# TG 38:1

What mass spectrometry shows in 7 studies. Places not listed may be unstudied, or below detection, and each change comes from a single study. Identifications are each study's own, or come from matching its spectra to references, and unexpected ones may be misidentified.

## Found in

blood plasma (Homo sapiens) — 2 studies
breast milk (Homo sapiens) — 1 study
subcutaneous adipose tissue (Homo sapiens) — 1 study
visceral adipose tissue (Homo sapiens) — 1 study
liver (Mus musculus) — 1 study
feces (Mus musculus) — 1 study

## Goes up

lauric acid-rich diet vs normal chow, both with vehicle, in plasma of female mice with experimental autoimmune encephalomyelitis: 260× (n=9)
3 months after delivery vs at delivery, in breast milk of lactating women: 3.7× (n=44)